Title: RNA helicase (Ddx17) in Rattus norvegicus

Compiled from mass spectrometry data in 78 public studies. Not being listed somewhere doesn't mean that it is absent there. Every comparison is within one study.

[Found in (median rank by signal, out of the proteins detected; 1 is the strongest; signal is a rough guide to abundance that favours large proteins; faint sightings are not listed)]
R28 cells; #61 of 4200 (1 study)
oligodendrocyte precursor cells; #91 of 3400 (1 study)
heart primordium; #200 of 7200 (1 study)
primitive heart tube; #200 of 7100 (1 study)
thymus; #250 of 3800 (1 study)
INS-1 cells; #300 of 5000 (1 study)
ovary; #210 of 2400 (1 study)
prostate; #270 of 3900 (1 study)
INS-1E cells; #370 of 6300 (2 studies, 210 to 530)
cortical neurons; #330 of 3300 (2 studies, 270 to 390)
lung; #600 of 7600 (2 studies, 210 to 990)
ependymal cells; #250 of 1100 (1 study)
skin; #210 of 780 (1 study)
astrocytes; #460 of 3700 (1 study)
medial amygdala; #520 of 4500 (1 study)
cultured neuronal cells; #650 of 6300 (1 study)
submandibular gland; #690 of 4700 (1 study)
neurointermediate lobe of pituitary; #890 of 7400 (2 studies, 470 to 1300)
atrial cardiomyocytes; #780 of 4400 (1 study)
cardiomyocyte-neuron co-culture; #590 of 2500 (1 study)
biotube graft; #510 of 1600 (1 study)
glomerulus; #1000 of 6200 (1 study)
visual cortex; #570 of 1900 (1 study)
NR8383 cells; #1000 of 6000 (1 study)
heart; #880 of 4400 (7 studies, 760 to 1200)
testis; #920 of 4400 (2 studies, 800 to 1000)
PC12 cells; #860 of 3700 (2 studies, 620 to 1100)
periodontal ligament; #350 of 600 (1 study)
bone marrow mesenchymal stromal cells; #1300 of 7300 (1 study)
RCS cells; #920 of 3400 (1 study)
hippocampus; #1100 of 4600 (8 studies, middle half 730 to 1600)
frontal cortex; #1300 of 5800 (2 studies, 1200 to 1300)
colon; #710 of 1800 (1 study)
kidney; #1300 of 6200 (4 studies, 580 to 1500)
cardiomyocytes; #1100 of 4000 (3 studies, 790 to 1400)
cerebellum molecular layer; #1300 of 5100 (1 study)
medial prefrontal cortex; #1300 of 4500 (1 study)
left atrium; #1500 of 5600 (1 study)
kidney tubules; #1600 of 5900 (1 study)
nucleus accumbens; #1600 of 5900 (2 studies, 1100 to 2100)
right atrium; #1600 of 5700 (1 study)
liver; #1300 of 3500 (9 studies, middle half 650 to 1400)
trigeminal ganglion; #1500 of 4800 (1 study)
cardiac fibroblasts; #1200 of 2800 (1 study)
brain; #1400 of 3300 (5 studies, 1300 to 2100)
cerebral cortex; #1500 of 3900 (1 study)
right ventricle; #1800 of 5300 (1 study)
left ventricle; #1900 of 5400 (1 study)
spinal cord; #2100 of 6700 (2 studies, 1500 to 2800)
cerebellar white matter; #1800 of 4900 (1 study)
skeletal muscle; #1700 of 3400 (1 study)
spermatids; #1900 of 4200 (1 study)
spermatocytes; #1900 of 4300 (1 study)
neocortex; #1700 of 3300 (1 study)
heart left ventricle; #1700 of 3300 (3 studies, 1500 to 2000)
Sertoli cells; #2200 of 4400 (1 study)

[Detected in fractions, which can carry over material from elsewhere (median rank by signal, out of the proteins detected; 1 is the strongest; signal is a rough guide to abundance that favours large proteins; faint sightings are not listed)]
INS-1E cells, nucleus; #100 of 9300 (1 study)
forebrain, nucleus; #79 of 850 (1 study)
INS-1E cells, membranes; #610 of 9300 (1 study)
cultured neuronal cells, culture medium; #590 of 2900 (1 study)
L6 myoblasts, membranes; #1300 of 6200 (1 study)

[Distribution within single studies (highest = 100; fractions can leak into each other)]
testis 100, lung 74, kidney 59, skeletal muscle 34
fractions of INS-1E cells: nucleus 100, whole 11, membranes 10, cytoplasm 1

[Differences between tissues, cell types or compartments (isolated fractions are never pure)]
cytoplasm vs total lysate [Rattus norvegicus INS-1E cells]: 20× lower (n=3)
nucleus vs total lysate [Rattus norvegicus INS-1E cells]: 8.2× higher (n=3)
left atrium vs left ventricle [heart tissue of rats]: 1.5× higher (n=3)
leg muscle vs kidney [Rattus norvegicus]: 1.6× lower (n=4)
testis vs kidney [Rattus norvegicus]: 1.8× higher (n=4)
testis vs liver [Rattus norvegicus]: 2× higher (n=3)